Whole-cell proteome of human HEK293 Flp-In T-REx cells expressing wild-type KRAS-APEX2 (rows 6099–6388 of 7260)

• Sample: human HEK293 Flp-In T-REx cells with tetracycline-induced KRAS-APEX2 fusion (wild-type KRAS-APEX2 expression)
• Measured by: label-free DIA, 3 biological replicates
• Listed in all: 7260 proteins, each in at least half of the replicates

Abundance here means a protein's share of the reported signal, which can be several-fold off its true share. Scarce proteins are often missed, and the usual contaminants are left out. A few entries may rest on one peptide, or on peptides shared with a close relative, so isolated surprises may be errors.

6099. PECR Peroxisomal trans-2-enoyl-CoA reductase [Q9BY49] [6.6 ppm]
6100. ARHGEF5 Rho guanine nucleotide exchange factor 5 [Q12774] [6.6 ppm]
6101. DMXL2 DmX-like protein 2 [Q8TDJ6] [6.6 ppm]
6102. PMS1 PMS1 protein homolog 1 [P54277] [6.6 ppm]
6103. TMEM258 Dolichyl-diphosphooligosaccharide--protein glycosyltransferase subunit TMEM258 [P61165] [6.6 ppm]
6104. HOXA11 Homeobox protein Hox-A11 [P31270] [6.6 ppm]
6105. MARVELD2 MARVEL domain-containing protein 2 [Q8N4S9] [6.5 ppm]
6106. TDRD3 Tudor domain-containing protein 3 [Q9H7E2] [6.5 ppm]
6107. DCAF11 DDB1- and CUL4-associated factor 11 [Q8TEB1] [6.5 ppm]
6108. ST7/ST7L Suppressor of tumorigenicity 7 protein [Q9NRC1] [6.5 ppm]
6109. ACAD10 Acyl-CoA dehydrogenase family member 10 [Q6JQN1] [6.5 ppm]
6110. LEF1 Lymphoid enhancer-binding factor 1 [Q9UJU2] [6.5 ppm]
6111. ATG2A Autophagy-related protein 2 homolog A [Q2TAZ0] [6.5 ppm]
6112. PRKCH Protein kinase C eta type [P24723] [6.5 ppm]
6113. CDK13 Cyclin-dependent kinase 13 [Q14004] [6.5 ppm]
6114. GSTCD Glutathione S-transferase C-terminal domain-containing protein [Q8NEC7] [6.5 ppm]
6115. BEND3 BEN domain-containing protein 3 [Q5T5X7] [6.5 ppm]
6116. LRFN1 Leucine-rich repeat and fibronectin type III domain-containing protein 1 [Q9P244] [6.5 ppm]
6117. CDC7 Cell division cycle 7-related protein kinase [O00311] [6.5 ppm]
6118. TRAF6 TNF receptor-associated factor 6 [Q9Y4K3] [6.5 ppm]
6119. DEPDC1B DEP domain-containing protein 1B [Q8WUY9] [6.5 ppm]
6120. MSL3 MSL complex subunit 3 [Q8N5Y2] [6.5 ppm]
6121. MED19 Mediator of RNA polymerase II transcription subunit 19 [A0JLT2] [6.5 ppm]
6122. RAET1L/RAET1G/ULBP2 UL16-binding protein 6 [Q5VY80] [6.5 ppm]
6123. ARFRP1 ADP-ribosylation factor-related protein 1 [Q13795] [6.5 ppm]
6124. OFD1 Centriole and centriolar satellite protein OFD1 [O75665] [6.5 ppm]
6125. CENPT Centromere protein T [Q96BT3] [6.5 ppm]
6126. ING3 Inhibitor of growth protein 3 [Q9NXR8] [6.5 ppm]
6127. C1GALT1C1 C1GALT1-specific chaperone 1 [Q96EU7] [6.5 ppm]
6128. RAB43 Ras-related protein Rab-43 [Q86YS6] [6.5 ppm]
6129. NXPH4 Neurexophilin-4 [O95158] [6.5 ppm]
6130. NFIX Nuclear factor 1 X-type [Q14938] [6.5 ppm]
6131. ZNF460 Zinc finger protein 460 [Q14592] [6.5 ppm]
6132. DHRS1 Dehydrogenase/reductase SDR family member 1 [Q96LJ7] [6.5 ppm]
6133. C11orf96 Uncharacterized protein C11orf96 [Q7Z7L8] [6.5 ppm]
6134. DYNC2LI1 Cytoplasmic dynein 2 light intermediate chain 1 [Q8TCX1] [6.5 ppm]
6135. MED8 Mediator of RNA polymerase II transcription subunit 8 [Q96G25] [6.5 ppm]
6136. VANGL1 Vang-like protein 1 [Q8TAA9] [6.4 ppm]
6137. FBRSL1 Fibrosin-1-like protein [Q9HCM7] [6.4 ppm]
6138. PPP1R18 Phostensin [Q6NYC8] [6.4 ppm]
6139. GTF2H3 General transcription factor IIH subunit 3 [Q13889] [6.4 ppm]
6140. MAFG Transcription factor MafG [O15525] [6.4 ppm]
6141. MICB MHC class I polypeptide-related sequence B [Q29980] [6.4 ppm]
6142. ESRRB/ESRRA Steroid hormone receptor ERR2 [O95718] [6.4 ppm]
6143. CHKA Choline kinase alpha [P35790] [6.4 ppm]
6144. PRKCB Protein kinase C beta type [P05771] [6.4 ppm]
6145. BRF1 Transcription factor IIIB 90 kDa subunit [Q92994] [6.4 ppm]
6146. CAMKMT Calmodulin-lysine N-methyltransferase [Q7Z624] [6.4 ppm]
6147. MAGI3 Membrane-associated guanylate kinase, WW and PDZ domain-containing protein 3 [Q5TCQ9] [6.4 ppm]
6148. LIN37 Protein lin-37 homolog [Q96GY3] [6.4 ppm]
6149. SIRPA Tyrosine-protein phosphatase non-receptor type substrate 1 [P78324] [6.4 ppm]
6150. MUL1 Mitochondrial ubiquitin ligase activator of NFKB 1 [Q969V5] [6.4 ppm]
6151. OGFOD3 2-oxoglutarate and iron-dependent oxygenase domain-containing protein 3 [Q6PK18] [6.4 ppm]
6152. EVI5 Ecotropic viral integration site 5 protein homolog [O60447] [6.4 ppm]
6153. EFCAB14 EF-hand calcium-binding domain-containing protein 14 [O75071] [6.4 ppm]
6154. RBSN Rabenosyn-5 [Q9H1K0] [6.4 ppm]
6155. NOVA1/NOVA2 RNA-binding protein Nova-1 [P51513] [6.3 ppm]
6156. MEF2A/MEF2C/MEF2D Myocyte-specific enhancer factor 2A [Q02078] [6.3 ppm]
6157. PTAR1 Protein prenyltransferase alpha subunit repeat-containing protein 1 [Q7Z6K3] [6.3 ppm]
6158. CREB5 Cyclic AMP-responsive element-binding protein 5 [Q02930] [6.3 ppm]
6159. SSBP2 Single-stranded DNA-binding protein 2 [P81877] [6.3 ppm]
6160. FAM234B Protein FAM234B [A2RU67] [6.3 ppm]
6161. DCAF10 DDB1- and CUL4-associated factor 10 [Q5QP82] [6.3 ppm]
6162. SLC2A13 Proton myo-inositol cotransporter [Q96QE2] [6.3 ppm]
6163. TMED3 Transmembrane emp24 domain-containing protein 3 [Q9Y3Q3] [6.3 ppm]
6164. ZC3H8 Zinc finger CCCH domain-containing protein 8 [Q8N5P1] [6.3 ppm]
6165. P4HTM Transmembrane prolyl 4-hydroxylase [Q9NXG6] [6.3 ppm]
6166. CREBBP CREB-binding protein [Q92793] [6.3 ppm]
6167. MRM2 rRNA methyltransferase 2, mitochondrial [Q9UI43] [6.3 ppm]
6168. HEATR5B HEAT repeat-containing protein 5B [Q9P2D3] [6.3 ppm]
6169. TRIM2 Tripartite motif-containing protein 2 [Q9C040] [6.3 ppm]
6170. FPGT Fucose-1-phosphate guanylyltransferase [O14772] [6.3 ppm]
6171. VPS37C Vacuolar protein sorting-associated protein 37C [A5D8V6] [6.3 ppm]
6172. TTC39A Tetratricopeptide repeat protein 39A [Q5SRH9] [6.3 ppm]
6173. FMN2 Formin-2 [Q9NZ56] [6.3 ppm]
6174. FBLIM1 Filamin-binding LIM protein 1 [Q8WUP2] [6.3 ppm]
6175. CMIP C-Maf-inducing protein [Q8IY22] [6.3 ppm]
6176. MEA1 Male-enhanced antigen 1 [Q16626] [6.3 ppm, found in 2 of 3]
6177. MTERF2 Transcription termination factor 2, mitochondrial [Q49AM1] [6.3 ppm]
6178. FPGS Folylpolyglutamate synthase, mitochondrial [Q05932] [6.3 ppm]
6179. NAA38 N-alpha-acetyltransferase 38, NatC auxiliary subunit [Q9BRA0] [6.2 ppm]
6180. MMACHC Cyanocobalamin reductase / alkylcobalamin dealkylase [Q9Y4U1] [6.2 ppm]
6181. GPC1 Glypican-1 [P35052] [6.2 ppm]
6182. TRAF7 E3 ubiquitin-protein ligase TRAF7 [Q6Q0C0] [6.2 ppm]
6183. TAOK3 Serine/threonine-protein kinase TAO3 [Q9H2K8] [6.2 ppm]
6184. MAD2L1BP MAD2L1-binding protein [Q15013] [6.2 ppm]
6185. NHSL3 NHS-like protein 3 [Q9P206] [6.2 ppm]
6186. VPS39 Vam6/Vps39-like protein [Q96JC1] [6.2 ppm]
6187. USP1 Ubiquitin carboxyl-terminal hydrolase 1 [O94782] [6.2 ppm]
6188. ALG12 Dol-P-Man:Man(7)GlcNAc(2)-PP-Dol alpha-1,6-mannosyltransferase [Q9BV10] [6.2 ppm]
6189. KPTN KICSTOR complex protein kaptin [Q9Y664] [6.2 ppm]
6190. ELOVL1 Very long chain fatty acid elongase 1 [Q9BW60] [6.2 ppm]
6191. RWDD2B RWD domain-containing protein 2B [P57060] [6.1 ppm]
6192. MAP3K4 Mitogen-activated protein kinase kinase kinase 4 [Q9Y6R4] [6.1 ppm]
6193. VEZT Vezatin [Q9HBM0] [6.1 ppm]
6194. SMG6 Telomerase-binding protein EST1A [Q86US8] [6.1 ppm]
6195. PAN3 PAN2-PAN3 deadenylation complex subunit PAN3 [Q58A45] [6.1 ppm]
6196. ZBTB8OS Protein archease [Q8IWT0] [6.1 ppm]
6197. CDIN1 CDAN1-interacting nuclease 1 [Q9Y2V0] [6.1 ppm]
6198. KIF18B Kinesin-like protein KIF18B [Q86Y91] [6.1 ppm]
6199. MT-CO3 Cytochrome c oxidase subunit 3 [P00414] [6.1 ppm]
6200. TSC22D3 TSC22 domain family protein 3 [Q99576] [6.1 ppm]
6201. WWP2 NEDD4-like E3 ubiquitin-protein ligase WWP2 [O00308] [6.1 ppm]
6202. SOX2 Transcription factor SOX-2 [P48431] [6.1 ppm]
6203. DNLZ DNL-type zinc finger protein [Q5SXM8] [6.1 ppm]
6204. DLX5/DLX2 Homeobox protein DLX-5 [P56178] [6.1 ppm]
6205. DNTTIP1 Deoxynucleotidyltransferase terminal-interacting protein 1 [Q9H147] [6.1 ppm]
6206. STK33 Serine/threonine-protein kinase 33 [Q9BYT3] [6.1 ppm]
6207. PEX16 Peroxisomal membrane protein PEX16 [Q9Y5Y5] [6 ppm]
6208. LPCAT4 Lysophospholipid acyltransferase LPCAT4 [Q643R3] [6 ppm]
6209. MPLKIP M-phase-specific PLK1-interacting protein [Q8TAP9] [6 ppm]
6210. RIPK2 Receptor-interacting serine/threonine-protein kinase 2 [O43353] [6 ppm]
6211. CLCN3 H(+)/Cl(-) exchange transporter 3 [P51790] [6 ppm]
6212. BNIP2 BCL2/adenovirus E1B 19 kDa protein-interacting protein 2 [Q12982] [6 ppm]
6213. CDYL Chromodomain Y-like protein [Q9Y232] [6 ppm]
6214. PBXIP1 Pre-B-cell leukemia transcription factor-interacting protein 1 [Q96AQ6] [6 ppm]
6215. HES1 Transcription factor HES-1 [Q14469] [6 ppm]
6216. SUPT20H Transcription factor SPT20 homolog [Q8NEM7] [6 ppm]
6217. POMGNT1 Protein O-linked-mannose beta-1,2-N-acetylglucosaminyltransferase 1 [Q8WZA1] [6 ppm]
6218. CHMP4BP1 Putative charged multivesicular body protein 4B-like protein CHMP4BP1 [P59074] [6 ppm]
6219. TCEAL8 Transcription elongation factor A protein-like 8 [Q8IYN2] [6 ppm]
6220. RAP1GAP Rap1 GTPase-activating protein 1 [P47736] [6 ppm]
6221. TAF3 Transcription initiation factor TFIID subunit 3 [Q5VWG9] [6 ppm]
6222. SLC39A7 Zinc transporter SLC39A7 [Q92504] [6 ppm]
6223. PABIR1 PPP2R1A-PPP2R2A-interacting phosphatase regulator 1 [Q96E09] [6 ppm]
6224. ZKSCAN8 Zinc finger protein with KRAB and SCAN domains 8 [Q15776] [6 ppm]
6225. ANKRD16 Ankyrin repeat domain-containing protein 16 [Q6P6B7] [6 ppm]
6226. ICE2 Little elongation complex subunit 2 [Q659A1] [6 ppm]
6227. CDK8/CDK19 Cyclin-dependent kinase 8 [P49336] [6 ppm]
6228. CYP20A1 Cytochrome P450 20A1 [Q6UW02] [6 ppm]
6229. BBS4 BBSome complex member BBS4 [Q96RK4] [6 ppm]
6230. PNMA1 Paraneoplastic antigen Ma1 [Q8ND90] [6 ppm]
6231. COBLL1 Cordon-bleu protein-like 1 [Q53SF7] [5.9 ppm]
6232. OXSM 3-oxoacyl-[acyl-carrier-protein] synthase, mitochondrial [Q9NWU1] [5.9 ppm]
6233. RAD51 DNA repair protein RAD51 homolog 1 [Q06609] [5.9 ppm]
6234. EDARADD Ectodysplasin-A receptor-associated adapter protein [Q8WWZ3] [5.9 ppm]
6235. BET1L BET1-like protein [Q9NYM9] [5.9 ppm]
6236. SNAPC4 snRNA-activating protein complex subunit 4 [Q5SXM2] [5.9 ppm]
6237. PPP1R21 Protein phosphatase 1 regulatory subunit 21 [Q6ZMI0] [5.9 ppm]
6238. CRTC2 CREB-regulated transcription coactivator 2 [Q53ET0] [5.9 ppm]
6239. BPIFB1 BPI fold-containing family B member 1 [Q8TDL5] [5.9 ppm]
6240. TDRKH Tudor and KH domain-containing protein [Q9Y2W6] [5.9 ppm]
6241. PWWP2A PWWP domain-containing protein 2A [Q96N64] [5.9 ppm]
6242. MED28 Mediator of RNA polymerase II transcription subunit 28 [Q9H204] [5.9 ppm]
6243. TP73 Tumor protein p73 [O15350] [5.9 ppm]
6244. HELB DNA helicase B [Q8NG08] [5.9 ppm]
6245. SLC46A1 Proton-coupled folate transporter [Q96NT5] [5.9 ppm]
6246. FBXL8 F-box/LRR-repeat protein 8 [Q96CD0] [5.9 ppm]
6247. ADNP2 Activity-dependent neuroprotector homeobox protein 2 [Q6IQ32] [5.9 ppm]
6248. C9orf40 Uncharacterized protein C9orf40 [Q8IXQ3] [5.9 ppm]
6249. CCHCR1 Coiled-coil alpha-helical rod protein 1 [Q8TD31] [5.9 ppm]
6250. LIMK1 LIM domain kinase 1 [P53667] [5.9 ppm]
6251. TROAP Tastin [Q12815] [5.8 ppm]
6252. S100PBP S100P-binding protein [Q96BU1] [5.8 ppm]
6253. TEPSIN AP-4 complex accessory subunit Tepsin [Q96N21] [5.8 ppm]
6254. MBLAC1 Metallo-beta-lactamase domain-containing protein 1 [A4D2B0] [5.8 ppm]
6255. KCMF1 E3 ubiquitin-protein ligase KCMF1 [Q9P0J7] [5.8 ppm]
6256. ZFYVE27 Protrudin [Q5T4F4] [5.8 ppm]
6257. TMEM164 Transmembrane protein 164 [Q5U3C3] [5.8 ppm]
6258. BRSK2 Serine/threonine-protein kinase BRSK2 [Q8IWQ3] [5.8 ppm]
6259. ZGPAT Zinc finger CCCH-type with G patch domain-containing protein [Q8N5A5] [5.8 ppm]
6260. KDM1B Lysine-specific histone demethylase 2 [Q8NB78] [5.8 ppm]
6261. RBCK1 RanBP-type and C3HC4-type zinc finger-containing protein 1 [Q9BYM8] [5.8 ppm]
6262. MTFR1L Mitochondrial fission regulator 1-like [Q9H019] [5.8 ppm]
6263. INTS12 Integrator complex subunit 12 [Q96CB8] [5.8 ppm]
6264. CNTN1 Contactin-1 [Q12860] [5.8 ppm]
6265. POT1 Protection of telomeres protein 1 [Q9NUX5] [5.8 ppm]
6266. CHSY1 Chondroitin sulfate synthase 1 [Q86X52] [5.8 ppm]
6267. MAN1B1 Endoplasmic reticulum mannosyl-oligosaccharide 1,2-alpha-mannosidase [Q9UKM7] [5.8 ppm]
6268. NFATC1 Nuclear factor of activated T-cells, cytoplasmic 1 [O95644] [5.8 ppm]
6269. KAT5 Histone acetyltransferase KAT5 [Q92993] [5.8 ppm]
6270. ZFTRAF1 Zinc finger TRAF-type-containing protein 1 [P0DTL6] [5.8 ppm]
6271. ARV1 Protein ARV1 [Q9H2C2] [5.8 ppm]
6272. ANO10 Anoctamin-10 [Q9NW15] [5.8 ppm]
6273. PHLPP1 PH domain leucine-rich repeat-containing protein phosphatase 1 [O60346] [5.8 ppm]
6274. TPGS1 Tubulin polyglutamylase complex subunit 1 [Q6ZTW0] [5.8 ppm]
6275. ITGA7 Integrin alpha-7 [Q13683] [5.8 ppm]
6276. B3GALNT2 UDP-GalNAc:beta-1,3-N-acetylgalactosaminyltransferase 2 [Q8NCR0] [5.8 ppm]
6277. OSBPL10 Oxysterol-binding protein-related protein 10 [Q9BXB5] [5.7 ppm]
6278. TENM3 Teneurin-3 [Q9P273] [5.7 ppm]
6279. SESTD1 SEC14 domain and spectrin repeat-containing protein 1 [Q86VW0] [5.7 ppm]
6280. NDOR1 NADPH-dependent diflavin oxidoreductase 1 [Q9UHB4] [5.7 ppm]
6281. FEM1B Protein fem-1 homolog B [Q9UK73] [5.7 ppm]
6282. TENT4A Terminal nucleotidyltransferase 4A [Q5XG87] [5.7 ppm]
6283. STARD7 StAR-related lipid transfer protein 7, mitochondrial [Q9NQZ5] [5.7 ppm]
6284. CWF19L2 CWF19-like protein 2 [Q2TBE0] [5.7 ppm]
6285. CHN1 N-chimaerin [P15882] [5.7 ppm]
6286. HCFC2 Host cell factor 2 [Q9Y5Z7] [5.7 ppm]
6287. MTHFR Methylenetetrahydrofolate reductase (NADPH) [P42898] [5.7 ppm]
6288. PYROXD1 Pyridine nucleotide-disulfide oxidoreductase domain-containing protein 1 [Q8WU10] [5.7 ppm]
6289. LARP6 La-related protein 6 [Q9BRS8] [5.7 ppm]
6290. EPB41L1 Band 4.1-like protein 1 [Q9H4G0] [5.7 ppm]
6291. MKNK1 MAP kinase-interacting serine/threonine-protein kinase 1 [Q9BUB5] [5.7 ppm]
6292. SGO1 Shugoshin 1 [Q5FBB7] [5.7 ppm]
6293. POC5 Centrosomal protein POC5 [Q8NA72] [5.7 ppm]
6294. DDHD1 Phospholipase DDHD1 [Q8NEL9] [5.7 ppm]
6295. CCNC Cyclin-C [P24863] [5.7 ppm]
6296. LAMB2 Laminin subunit beta-2 [P55268] [5.7 ppm]
6297. DHX32 Putative pre-mRNA-splicing factor ATP-dependent RNA helicase DHX32 [Q7L7V1] [5.7 ppm]
6298. TRIM13 E3 ubiquitin-protein ligase TRIM13 [O60858] [5.7 ppm]
6299. SLC35E1 Solute carrier family 35 member E1 [Q96K37] [5.7 ppm]
6300. PLPP1 Phospholipid phosphatase 1 [O14494] [5.7 ppm]
6301. SLC16A2 Monocarboxylate transporter 8 [P36021] [5.7 ppm]
6302. TGFB1 Transforming growth factor beta-1 proprotein [P01137] [5.7 ppm]
6303. TASOR2 Protein TASOR 2 [Q5VWN6] [5.7 ppm]
6304. KBTBD2 Kelch repeat and BTB domain-containing protein 2 [Q8IY47] [5.7 ppm]
6305. PROSER1 Proline and serine-rich protein 1 [Q86XN7] [5.6 ppm]
6306. GJA1 Gap junction alpha-1 protein [P17302] [5.6 ppm]
6307. MSRB2 Methionine-R-sulfoxide reductase B2, mitochondrial [Q9Y3D2] [5.6 ppm]
6308. AKAP11 A-kinase anchor protein 11 [Q9UKA4] [5.6 ppm]
6309. KDM5B Lysine-specific demethylase 5B [Q9UGL1] [5.6 ppm]
6310. RELL1 RELT-like protein 1 [Q8IUW5] [5.6 ppm, found in 2 of 3]
6311. ID4 DNA-binding protein inhibitor ID-4 [P47928] [5.6 ppm]
6312. SLC15A4 Solute carrier family 15 member 4 [Q8N697] [5.6 ppm]
6313. GLCCI1 Glucocorticoid-induced transcript 1 protein [Q86VQ1] [5.6 ppm]
6314. MIDEAS Mitotic deacetylase-associated SANT domain protein [Q6PJG2] [5.6 ppm]
6315. JUND Transcription factor JunD [P17535] [5.6 ppm]
6316. NANP N-acylneuraminate-9-phosphatase [Q8TBE9] [5.6 ppm]
6317. UEVLD Ubiquitin-conjugating enzyme E2 variant 3 [Q8IX04] [5.6 ppm]
6318. EXT2 Exostosin-2 [Q93063] [5.6 ppm]
6319. AP4B1 AP-4 complex subunit beta-1 [Q9Y6B7] [5.6 ppm]
6320. ASB3 Ankyrin repeat and SOCS box protein 3 [Q9Y575] [5.6 ppm]
6321. ZNF507 Zinc finger protein 507 [Q8TCN5] [5.6 ppm]
6322. NT5C 5'(3')-deoxyribonucleotidase, cytosolic type [Q8TCD5] [5.6 ppm]
6323. SLC9A6 Sodium/hydrogen exchanger 6 [Q92581] [5.6 ppm]
6324. SLC25A29 Mitochondrial basic amino acids transporter [Q8N8R3] [5.6 ppm]
6325. MRPL52 Large ribosomal subunit protein mL52 [Q86TS9] [5.6 ppm]
6326. CACTIN Splicing factor Cactin [Q8WUQ7] [5.6 ppm]
6327. BLTP3B Bridge-like lipid transfer protein family member 3B [A0JNW5] [5.5 ppm]
6328. IFT172 Intraflagellar transport protein 172 homolog [Q9UG01] [5.5 ppm]
6329. PDP2 [Pyruvate dehydrogenase [acetyl-transferring]]-phosphatase 2, mitochondrial [Q9P2J9] [5.5 ppm]
6330. NUDT15 Nucleotide triphosphate diphosphatase NUDT15 [Q9NV35] [5.5 ppm]
6331. RB1CC1 RB1-inducible coiled-coil protein 1 [Q8TDY2] [5.5 ppm]
6332. RAPH1 Ras-associated and pleckstrin homology domains-containing protein 1 [Q70E73] [5.5 ppm]
6333. RIPK1 Receptor-interacting serine/threonine-protein kinase 1 [Q13546] [5.5 ppm]
6334. KLHL42 Kelch-like protein 42 [Q9P2K6] [5.5 ppm]
6335. PHC1 Polyhomeotic-like protein 1 [P78364] [5.5 ppm]
6336. MTSS1/MTSS2 Protein MTSS 1 [O43312] [5.5 ppm]
6337. AP5B1 AP-5 complex subunit beta-1 [Q2VPB7] [5.5 ppm]
6338. ZCCHC2 Zinc finger CCHC domain-containing protein 2 [Q9C0B9] [5.5 ppm]
6339. ZFYVE21 Zinc finger FYVE domain-containing protein 21 [Q9BQ24] [5.5 ppm]
6340. CROT Peroxisomal carnitine O-octanoyltransferase [Q9UKG9] [5.5 ppm]
6341. ADCY9 Adenylate cyclase type 9 [O60503] [5.5 ppm, found in 2 of 3]
6342. AP4S1 AP-4 complex subunit sigma-1 [Q9Y587] [5.5 ppm]
6343. EPB41L5 Band 4.1-like protein 5 [Q9HCM4] [5.5 ppm]
6344. PLEKHG2 Pleckstrin homology domain-containing family G member 2 [Q9H7P9] [5.5 ppm]
6345. ZNF362 Zinc finger protein 362 [Q5T0B9] [5.5 ppm]
6346. COLEC12 Collectin-12 [Q5KU26] [5.5 ppm]
6347. CPTP Ceramide-1-phosphate transfer protein [Q5TA50] [5.5 ppm]
6348. SH3D19 SH3 domain-containing protein 19 [Q5HYK7] [5.5 ppm]
6349. ULBP3 UL16-binding protein 3 [Q9BZM4] [5.5 ppm]
6350. ATP1A3 Sodium/potassium-transporting ATPase subunit alpha-3 [P13637] [5.5 ppm]
6351. SETD6 N-lysine methyltransferase SETD6 [Q8TBK2] [5.4 ppm]
6352. HMOX1 Heme oxygenase 1 [P09601] [5.4 ppm]
6353. VPS41 Vacuolar protein sorting-associated protein 41 homolog [P49754] [5.4 ppm]
6354. SNX29 Sorting nexin-29 [Q8TEQ0] [5.4 ppm]
6355. PIGG GPI ethanolamine phosphate transferase 2, catalytic subunit [Q5H8A4] [5.4 ppm]
6356. TBC1D12 TBC1 domain family member 12 [O60347] [5.4 ppm]
6357. ARHGEF40 Rho guanine nucleotide exchange factor 40 [Q8TER5] [5.4 ppm]
6358. GORASP1 Golgi reassembly-stacking protein 1 [Q9BQQ3] [5.4 ppm]
6359. PIP4P2 Type 2 phosphatidylinositol 4,5-bisphosphate 4-phosphatase [Q8N4L2] [5.4 ppm]
6360. FGD4 FYVE, RhoGEF and PH domain-containing protein 4 [Q96M96] [5.4 ppm]
6361. ASL Argininosuccinate lyase [P04424] [5.4 ppm]
6362. FAAH Fatty-acid amide hydrolase 1 [O00519] [5.4 ppm]
6363. MIGA1 Mitoguardin 1 [Q8NAN2] [5.4 ppm]
6364. HMBOX1 Homeobox-containing protein 1 [Q6NT76] [5.3 ppm]
6365. ANKRD10 Ankyrin repeat domain-containing protein 10 [Q9NXR5] [5.3 ppm]
6366. PSEN2 Presenilin-2 [P49810] [5.3 ppm, found in 2 of 3]
6367. EXO1 Exonuclease 1 [Q9UQ84] [5.3 ppm]
6368. CLASRP CLK4-associating serine/arginine rich protein [Q8N2M8] [5.3 ppm]
6369. MKRN1 E3 ubiquitin-protein ligase makorin-1 [Q9UHC7] [5.3 ppm]
6370. XYLB Xylulose kinase [O75191] [5.3 ppm]
6371. ANKRD13A Ankyrin repeat domain-containing protein 13A [Q8IZ07] [5.3 ppm]
6372. PIEZO1 Piezo-type mechanosensitive ion channel component 1 [Q92508] [5.3 ppm]
6373. ALAS1 5-aminolevulinate synthase, non-specific, mitochondrial [P13196] [5.3 ppm]
6374. CERS1 Ceramide synthase 1 [P27544] [5.3 ppm]
6375. DNMBP Dynamin-binding protein [Q6XZF7] [5.3 ppm]
6376. CENPK Centromere protein K [Q9BS16] [5.3 ppm]
6377. EIF2AK1 Eukaryotic translation initiation factor 2-alpha kinase 1 [Q9BQI3] [5.3 ppm]
6378. LLGL2 LLGL scribble cell polarity complex component 2 [Q6P1M3] [5.3 ppm]
6379. MEGF8 Multiple epidermal growth factor-like domains protein 8 [Q7Z7M0] [5.3 ppm]
6380. PDE4A/PDE4B/PDE4D 3',5'-cyclic-AMP phosphodiesterase 4A [P27815] [5.3 ppm]
6381. SMUG1 Single-strand selective monofunctional uracil DNA glycosylase [Q53HV7] [5.3 ppm]
6382. MFSD10 Major facilitator superfamily domain-containing protein 10 [Q14728] [5.3 ppm]
6383. MED9 Mediator of RNA polymerase II transcription subunit 9 [Q9NWA0] [5.3 ppm]
6384. ITPR1 Inositol 1,4,5-trisphosphate-gated calcium channel ITPR1 [Q14643] [5.2 ppm]
6385. XPA DNA repair protein complementing XP-A cells [P23025] [5.2 ppm]
6386. ELF1 ETS-related transcription factor Elf-1 [P32519] [5.2 ppm]
6387. HABP4 Intracellular hyaluronan-binding protein 4 [Q5JVS0] [5.2 ppm]
6388. RAD54B DNA repair and recombination protein RAD54B [Q9Y620] [5.2 ppm]